## Atrial natriuretic peptide receptor 2 (Npr2), Rattus norvegicus

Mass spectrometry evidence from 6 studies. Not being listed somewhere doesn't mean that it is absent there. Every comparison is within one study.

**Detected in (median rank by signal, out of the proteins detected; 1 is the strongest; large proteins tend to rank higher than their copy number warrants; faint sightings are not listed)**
* neurointermediate lobe of pituitary: rank 3000 of 7400 (2 studies, 2800 to 3200)
* heart: rank 3000 of 6700 (1 study)
* spinal cord: rank 4200 of 6700 (2 studies, 4100 to 4200)
* bone marrow mesenchymal stromal cells: rank 5000 of 7300 (1 study)